**Rattus norvegicus Mcm4 DNA replication licensing factor MCM4**

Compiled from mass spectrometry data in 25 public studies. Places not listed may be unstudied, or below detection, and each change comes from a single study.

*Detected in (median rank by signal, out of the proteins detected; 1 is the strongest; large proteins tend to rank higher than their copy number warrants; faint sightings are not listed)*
• thymus  rank 91 of 3800 (1 study)
• R28 cells  rank 200 of 4200 (1 study)
• heart primordium  rank 270 of 7200 (1 study)
• INS-1 cells  rank 280 of 5000 (1 study)
• primitive heart tube  rank 400 of 7100 (1 study)
• RCS cells  rank 280 of 3400 (1 study)
• astrocytes  rank 300 of 3700 (1 study)
• INS-1E cells  rank 490 of 6300 (2 studies, 200 to 780)
• PC12 cells  rank 660 of 3700 (2 studies, 520 to 800)
• ovary  rank 600 of 2400 (1 study)
• oligodendrocyte precursor cells  rank 1000 of 3400 (1 study)
• NR8383 cells  rank 1400 of 6000 (1 study)
• spermatocytes  rank 1900 of 4300 (1 study)
• spermatids  rank 1900 of 4200 (1 study)
• cardiac fibroblasts  rank 1600 of 2800 (1 study)
• Sertoli cells  rank 2000 of 4400 (1 study)
• cultured neuronal cells  rank 2500 of 6300 (1 study)
• cardiomyocytes  rank 2200 of 4200 (2 studies, 1600 to 2700)
• lung  rank 3500 of 7600 (2 studies, 3300 to 3700)
• testis  rank 3100 of 5600 (1 study)
• bone marrow mesenchymal stromal cells  rank 4200 of 7300 (1 study)

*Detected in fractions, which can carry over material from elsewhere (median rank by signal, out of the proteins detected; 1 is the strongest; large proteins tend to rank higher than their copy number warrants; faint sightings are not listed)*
• INS-1E cells, nucleus  rank 600 of 9300 (1 study)
• INS-1E cells, cytoplasm  rank 650 of 6800 (1 study)
• L6 myoblasts, membranes  rank 780 of 6200 (1 study)
• INS-1E cells, membranes  rank 2300 of 9300 (1 study)

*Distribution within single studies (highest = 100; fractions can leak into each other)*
• tumor cell spheroids 100, angiotumoroids 18, microvascular fragment spheroids 16
• fractions of INS-1E cells: nucleus 100, cytoplasm 73, whole 45, membranes 10

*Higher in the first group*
• neonatal rat ventricular myocytes in culture | Tbx18 transduction vs GFP transduction | 1.7x (n=5)

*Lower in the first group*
• angiotumoroids of primary rat breast tumor cells co-cultured with adipose-derived microvascular fragments in low-attachment culture vs spheroids of primary rat breast tumor cells grown in low-attachment culture | angiotumoroid (tumor cells plus microvascular fragments) vs tumor cell spheroid | 5.4x (n=4)
• primary oligodendrocyte precursor cells from neonatal rat cortex, differentiated in culture | 6 days of differentiation vs undifferentiated | 3.3x (n=2)

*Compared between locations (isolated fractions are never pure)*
• femoral bone tissue of rats | defect callus with scaffold vs contralateral bone, non-diabetic rats, 21 days | 2x lower (n=4)
• femoral bone tissue of rats | defect callus with scaffold vs contralateral bone, diabetic rats, 21 days | 2.4x lower (n=4)
• Rattus norvegicus INS-1E cells | membrane fraction vs total lysate | 5.1x lower (n=3)
• Rattus norvegicus INS-1E cells | nucleus vs total lysate | 2.1x higher (n=3)

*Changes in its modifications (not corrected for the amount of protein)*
• S104 phosphorylation (G3V681): rat cardiac cells in an in vitro model of myocardial hypertrophy and fibrosis | myocardial hypertrophy and fibrosis model vs control | 1.6x lower (n=3)